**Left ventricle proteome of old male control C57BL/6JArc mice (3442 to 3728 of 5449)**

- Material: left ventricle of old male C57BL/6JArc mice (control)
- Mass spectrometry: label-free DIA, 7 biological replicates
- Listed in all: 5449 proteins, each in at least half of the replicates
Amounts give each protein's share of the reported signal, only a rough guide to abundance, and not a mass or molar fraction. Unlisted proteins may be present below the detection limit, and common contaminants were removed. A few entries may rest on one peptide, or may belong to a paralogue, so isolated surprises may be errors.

| Rank | Gene | Share (ppm) | Detected in |
| --- | --- | --- | --- |
| 3442 | Ccdc22 | 7.9 | 7/7 |
| 3443 | Spcs1 | 7.9 | 7/7 |
| 3444 | D2hgdh | 7.9 | 7/7 |
| 3445 | Mettl9 | 7.9 | 7/7 |
| 3446 | Kdm1a | 7.8 | 7/7 |
| 3447 | Eif2s3y | 7.8 | 7/7 |
| 3448 | P4ha1 | 7.8 | 7/7 |
| 3449 | Wipf3 | 7.8 | 5/7 |
| 3450 | Ubtf | 7.8 | 7/7 |
| 3451 | Alpk2 | 7.8 | 7/7 |
| 3452 | Khk | 7.8 | 7/7 |
| 3453 | C1qtnf9 | 7.8 | 6/7 |
| 3454 | Hax1 | 7.8 | 7/7 |
| 3455 | Vps4b | 7.8 | 7/7 |
| 3456 | Serinc3 | 7.8 | 6/7 |
| 3457 | Borcs6 | 7.8 | 7/7 |
| 3458 | Snx1 | 7.8 | 7/7 |
| 3459 | Mettl17 | 7.8 | 7/7 |
| 3460 | Ptgfrn | 7.8 | 7/7 |
| 3461 | Ppp2r5c | 7.7 | 7/7 |
| 3462 | Gnpda2 | 7.7 | 7/7 |
| 3463 | Irgq | 7.7 | 7/7 |
| 3464 | Slc25a29 | 7.7 | 7/7 |
| 3465 | Gtpbp1 | 7.7 | 7/7 |
| 3466 | Chd4 | 7.7 | 7/7 |
| 3467 | Dnajc16 | 7.7 | 7/7 |
| 3468 | Prkaa1 | 7.7 | 7/7 |
| 3469 | S100a16 | 7.7 | 7/7 |
| 3470 | Ngly1 | 7.7 | 7/7 |
| 3471 | Ppp2r2d | 7.7 | 7/7 |
| 3472 | Ppip5k1 | 7.7 | 7/7 |
| 3473 | Cuta | 7.7 | 7/7 |
| 3474 | Tmem63b | 7.7 | 7/7 |
| 3475 | Arhgef6 | 7.6 | 7/7 |
| 3476 | Tmem47 | 7.6 | 7/7 |
| 3477 | Tmem192 | 7.6 | 7/7 |
| 3478 | Ccny | 7.6 | 7/7 |
| 3479 | Cldn5 | 7.6 | 6/7 |
| 3480 | Gab1 | 7.6 | 7/7 |
| 3481 | Lrrc20 | 7.6 | 7/7 |
| 3482 | Gpat3 | 7.6 | 7/7 |
| 3483 | C8a | 7.6 | 7/7 |
| 3484 | Slc25a36 | 7.6 | 6/7 |
| 3485 | Ap3m1 | 7.6 | 7/7 |
| 3486 | Cdk16 | 7.6 | 7/7 |
| 3487 | Me2 | 7.6 | 7/7 |
| 3488 | Thap4 | 7.6 | 7/7 |
| 3489 | Fhit | 7.6 | 7/7 |
| 3490 | Nucks1 | 7.6 | 5/7 |
| 3491 | Reps2 | 7.5 | 6/7 |
| 3492 | Pelo | 7.5 | 7/7 |
| 3493 | Inpp5d | 7.5 | 7/7 |
| 3494 | Gfpt1 | 7.4 | 7/7 |
| 3495 | Coq8b | 7.4 | 7/7 |
| 3496 | Sf3a3 | 7.4 | 7/7 |
| 3497 | Mrps18c | 7.4 | 7/7 |
| 3498 | Brcc3 | 7.4 | 7/7 |
| 3499 | Spon1 | 7.4 | 7/7 |
| 3500 | Gpaa1 | 7.4 | 7/7 |
| 3501 | Tmem106b | 7.4 | 7/7 |
| 3502 | Dock6 | 7.4 | 7/7 |
| 3503 | S100a11 | 7.4 | 6/7 |
| 3504 | Itga5 | 7.4 | 7/7 |
| 3505 | Bak1 | 7.4 | 7/7 |
| 3506 | Sae1 | 7.4 | 7/7 |
| 3507 | Stbd1 | 7.4 | 7/7 |
| 3508 | Dnajc1 | 7.4 | 7/7 |
| 3509 | P01660 | 7.4 | 4/7 |
| 3510 | Fuca2 | 7.4 | 7/7 |
| 3511 | Rbbp4 | 7.4 | 7/7 |
| 3512 | Rcc2 | 7.4 | 7/7 |
| 3513 | Grn | 7.4 | 7/7 |
| 3514 | Rab3gap2 | 7.4 | 7/7 |
| 3515 | Alkbh7 | 7.3 | 7/7 |
| 3516 | Ccar1 | 7.3 | 7/7 |
| 3517 | Camk1 | 7.3 | 7/7 |
| 3518 | Hmgcs1 | 7.3 | 7/7 |
| 3519 | Slc27a4 | 7.3 | 7/7 |
| 3520 | Diaph2 | 7.3 | 7/7 |
| 3521 | Fcgrt | 7.3 | 7/7 |
| 3522 | Snrnp40 | 7.3 | 7/7 |
| 3523 | Naa35 | 7.3 | 7/7 |
| 3524 | Rpa1 | 7.3 | 7/7 |
| 3525 | Brca2 | 7.3 | 5/7 |
| 3526 | Gp1ba | 7.3 | 6/7 |
| 3527 | Cfd | 7.3 | 7/7 |
| 3528 | Plod1 | 7.3 | 7/7 |
| 3529 | Yrdc | 7.3 | 7/7 |
| 3530 | Snrpc | 7.2 | 7/7 |
| 3531 | Ankrd28 | 7.2 | 7/7 |
| 3532 | Mpdu1 | 7.2 | 5/7 |
| 3533 | Eif2b1 | 7.2 | 7/7 |
| 3534 | Gtpbp8 | 7.2 | 7/7 |
| 3535 | Lgals3bp | 7.2 | 7/7 |
| 3536 | Rab8b | 7.2 | 7/7 |
| 3537 | Mon2 | 7.2 | 7/7 |
| 3538 | Bag1 | 7.2 | 7/7 |
| 3539 | Rnf214 | 7.2 | 7/7 |
| 3540 | Nmral1 | 7.2 | 7/7 |
| 3541 | Pcna | 7.2 | 7/7 |
| 3542 | Borcs8 | 7.2 | 7/7 |
| 3543 | Alpk3 | 7.2 | 7/7 |
| 3544 | Smarca5 | 7.2 | 7/7 |
| 3545 | Lgalsl | 7.2 | 7/7 |
| 3546 | P01843 | 7.2 | 7/7 |
| 3547 | Gca | 7.2 | 7/7 |
| 3548 | Pde2a | 7.2 | 7/7 |
| 3549 | Ddx3y | 7.1 | 7/7 |
| 3550 | Eps15 | 7.1 | 7/7 |
| 3551 | Fbn2 | 7.1 | 6/7 |
| 3552 | Mxra7 | 7.1 | 7/7 |
| 3553 | Tmed1 | 7.1 | 7/7 |
| 3554 | Spp2 | 7.1 | 7/7 |
| 3555 | Dock1 | 7.1 | 7/7 |
| 3556 | Pkn1 | 7.1 | 7/7 |
| 3557 | Sbk2 | 7.1 | 7/7 |
| 3558 | Prg2 | 7.1 | 4/7 |
| 3559 | Aip | 7.1 | 7/7 |
| 3560 | Dennd10 | 7.1 | 7/7 |
| 3561 | Synj1 | 7.1 | 7/7 |
| 3562 | Dnm3 | 7 | 7/7 |
| 3563 | Tbcd | 7 | 7/7 |
| 3564 | Bcl7c | 7 | 6/7 |
| 3565 | Sdhaf3 | 7 | 7/7 |
| 3566 | Strn4 | 7 | 7/7 |
| 3567 | Ntaq1 | 7 | 7/7 |
| 3568 | Bloc1s3 | 7 | 7/7 |
| 3569 | Mogs | 7 | 7/7 |
| 3570 | Sult1a1 | 7 | 7/7 |
| 3571 | Hdac6 | 7 | 7/7 |
| 3572 | Sp100 | 7 | 6/7 |
| 3573 | Syk | 7 | 7/7 |
| 3574 | Snx18 | 7 | 7/7 |
| 3575 | Cnpy4 | 7 | 7/7 |
| 3576 | Uckl1 | 6.9 | 7/7 |
| 3577 | Rilpl1 | 6.9 | 7/7 |
| 3578 | Cd68 | 6.9 | 7/7 |
| 3579 | Acot8 | 6.9 | 7/7 |
| 3580 | Dhx30 | 6.9 | 7/7 |
| 3581 | Capn7 | 6.9 | 7/7 |
| 3582 | Dkc1 | 6.9 | 7/7 |
| 3583 | Plek | 6.9 | 7/7 |
| 3584 | Rps6ka5 | 6.9 | 5/7 |
| 3585 | Vmp1 | 6.9 | 6/7 |
| 3586 | Acat2 | 6.9 | 7/7 |
| 3587 | Vkorc1l1 | 6.9 | 7/7 |
| 3588 | Hbb-bh1 | 6.8 | 7/7 |
| 3589 | Aig1 | 6.8 | 7/7 |
| 3590 | Trim3 | 6.8 | 6/7 |
| 3591 | Nde1 | 6.8 | 7/7 |
| 3592 | Osbpl9 | 6.8 | 7/7 |
| 3593 | Sec23b | 6.8 | 7/7 |
| 3594 | Lrrc1 | 6.8 | 7/7 |
| 3595 | Tbc1d9b | 6.8 | 7/7 |
| 3596 | Trim25 | 6.8 | 7/7 |
| 3597 | Trappc10 | 6.8 | 7/7 |
| 3598 | Scn5a | 6.8 | 7/7 |
| 3599 | Rac2 | 6.8 | 6/7 |
| 3600 | Slc25a1 | 6.8 | 7/7 |
| 3601 | P01723 | 6.8 | 7/7 |
| 3602 | Mrpl33 | 6.8 | 7/7 |
| 3603 | Dcaf6 | 6.8 | 7/7 |
| 3604 | Tspan3 | 6.8 | 6/7 |
| 3605 | Ago3 | 6.8 | 7/7 |
| 3606 | Supt16h | 6.8 | 7/7 |
| 3607 | Adss2 | 6.8 | 7/7 |
| 3608 | Nubp2 | 6.8 | 7/7 |
| 3609 | Anapc7 | 6.7 | 7/7 |
| 3610 | Atp11a | 6.7 | 7/7 |
| 3611 | Q9D937 | 6.7 | 7/7 |
| 3612 | Fbln1 | 6.7 | 7/7 |
| 3613 | Mapk10 | 6.7 | 7/7 |
| 3614 | Cfap251 | 6.7 | 4/7 |
| 3615 | Psmd10 | 6.7 | 7/7 |
| 3616 | Gbp7 | 6.7 | 7/7 |
| 3617 | Hip1 | 6.7 | 7/7 |
| 3618 | Cd55 | 6.7 | 4/7 |
| 3619 | Slc39a7 | 6.7 | 7/7 |
| 3620 | Stmn1 | 6.7 | 7/7 |
| 3621 | Hmgn5 | 6.7 | 7/7 |
| 3622 | Mmgt1 | 6.7 | 7/7 |
| 3623 | Dhx32 | 6.7 | 7/7 |
| 3624 | Nudt18 | 6.7 | 7/7 |
| 3625 | Ap1s2 | 6.7 | 7/7 |
| 3626 | Vps37c | 6.7 | 7/7 |
| 3627 | Tcerg1 | 6.7 | 7/7 |
| 3628 | C8g | 6.6 | 6/7 |
| 3629 | Ate1 | 6.6 | 7/7 |
| 3630 | Gna12 | 6.6 | 7/7 |
| 3631 | Atp1a3 | 6.6 | 6/7 |
| 3632 | Prelid2 | 6.6 | 7/7 |
| 3633 | Abcc1 | 6.6 | 7/7 |
| 3634 | Pym1 | 6.6 | 6/7 |
| 3635 | Sts | 6.6 | 7/7 |
| 3636 | Dpm3 | 6.6 | 7/7 |
| 3637 | Lxn | 6.6 | 7/7 |
| 3638 | Numb | 6.6 | 7/7 |
| 3639 | Dtx3l | 6.6 | 6/7 |
| 3640 | Zfpl1 | 6.6 | 7/7 |
| 3641 | Dnaja1 | 6.6 | 7/7 |
| 3642 | Actr3b | 6.6 | 7/7 |
| 3643 | Jak1 | 6.6 | 7/7 |
| 3644 | Eif2b2 | 6.6 | 7/7 |
| 3645 | RO60 | 6.6 | 7/7 |
| 3646 | Dpyd | 6.6 | 7/7 |
| 3647 | Stxbp1 | 6.6 | 7/7 |
| 3648 | Mfsd3 | 6.6 | 7/7 |
| 3649 | Niban2 | 6.6 | 7/7 |
| 3650 | Igkv12-41 | 6.5 | 7/7 |
| 3651 | Ddx39a | 6.5 | 7/7 |
| 3652 | Vps33b | 6.5 | 7/7 |
| 3653 | Mrm1 | 6.5 | 7/7 |
| 3654 | Atl3 | 6.5 | 7/7 |
| 3655 | Txndc15 | 6.5 | 7/7 |
| 3656 | Arhgef10l | 6.5 | 7/7 |
| 3657 | Itfg1 | 6.5 | 6/7 |
| 3658 | Noa1 | 6.5 | 7/7 |
| 3659 | Mup2 | 6.5 | 5/7 |
| 3660 | Txndc9 | 6.5 | 7/7 |
| 3661 | Il16 | 6.5 | 7/7 |
| 3662 | Dohh | 6.5 | 7/7 |
| 3663 | Chchd5 | 6.5 | 7/7 |
| 3664 | Gbp4 | 6.5 | 7/7 |
| 3665 | Itga2b | 6.5 | 7/7 |
| 3666 | Pkn2 | 6.5 | 7/7 |
| 3667 | Hif1an | 6.5 | 7/7 |
| 3668 | Copz2 | 6.5 | 7/7 |
| 3669 | Angptl2 | 6.5 | 7/7 |
| 3670 | Ube2h | 6.5 | 7/7 |
| 3671 | Rsl1d1 | 6.5 | 7/7 |
| 3672 | Glyr1 | 6.5 | 7/7 |
| 3673 | Mrm2 | 6.5 | 7/7 |
| 3674 | Dnajc5 | 6.5 | 7/7 |
| 3675 | Ano10 | 6.5 | 7/7 |
| 3676 | Ccdc9 | 6.4 | 7/7 |
| 3677 | Ube4a | 6.4 | 7/7 |
| 3678 | Bhmt | 6.4 | 7/7 |
| 3679 | Igtp | 6.4 | 7/7 |
| 3680 | Epha4 | 6.4 | 7/7 |
| 3681 | Otulin | 6.4 | 7/7 |
| 3682 | Cuedc2 | 6.4 | 7/7 |
| 3683 | Gdpgp1 | 6.4 | 5/7 |
| 3684 | Pnpla2 | 6.4 | 7/7 |
| 3685 | Rabl6 | 6.4 | 7/7 |
| 3686 | Ak6 | 6.4 | 5/7 |
| 3687 | Itgb3 | 6.4 | 7/7 |
| 3688 | Lyrm9 | 6.4 | 7/7 |
| 3689 | Plbd2 | 6.4 | 7/7 |
| 3690 | Elmod2 | 6.4 | 7/7 |
| 3691 | Paqr4 | 6.4 | 6/7 |
| 3692 | Immp2l | 6.3 | 7/7 |
| 3693 | Niban1 | 6.3 | 7/7 |
| 3694 | Xrcc6 | 6.3 | 7/7 |
| 3695 | Arih2 | 6.3 | 7/7 |
| 3696 | Polg2 | 6.3 | 7/7 |
| 3697 | Stx17 | 6.3 | 6/7 |
| 3698 | Pigk | 6.3 | 7/7 |
| 3699 | Osbpl8 | 6.3 | 7/7 |
| 3700 | Rbpms2 | 6.3 | 7/7 |
| 3701 | Slc25a16 | 6.3 | 6/7 |
| 3702 | Ptpra | 6.3 | 7/7 |
| 3703 | Fry | 6.3 | 7/7 |
| 3704 | Seh1l | 6.3 | 7/7 |
| 3705 | Nudt17 | 6.3 | 7/7 |
| 3706 | Srsf6 | 6.3 | 7/7 |
| 3707 | Rabgap1 | 6.3 | 7/7 |
| 3708 | Pip4k2b | 6.3 | 7/7 |
| 3709 | Ctsl | 6.3 | 7/7 |
| 3710 | Myh7b | 6.3 | 7/7 |
| 3711 | Wdr13 | 6.3 | 7/7 |
| 3712 | Trip6 | 6.3 | 7/7 |
| 3713 | Prpf6 | 6.3 | 7/7 |
| 3714 | Acbd5 | 6.3 | 7/7 |
| 3715 | Smu1 | 6.3 | 7/7 |
| 3716 | Araf | 6.3 | 7/7 |
| 3717 | Rbms1 | 6.3 | 7/7 |
| 3718 | Masp2 | 6.3 | 7/7 |
| 3719 | Pin4 | 6.3 | 7/7 |
| 3720 | Pum1 | 6.3 | 7/7 |
| 3721 | Adgrf5 | 6.3 | 7/7 |
| 3722 | Tor1aip2 | 6.3 | 7/7 |
| 3723 | Cog4 | 6.3 | 7/7 |
| 3724 | Mocs1 | 6.3 | 7/7 |
| 3725 | Hsd17b7 | 6.3 | 7/7 |
| 3726 | Ociad2 | 6.2 | 7/7 |
| 3727 | Fbln2 | 6.2 | 7/7 |
| 3728 | Relch | 6.2 | 7/7 |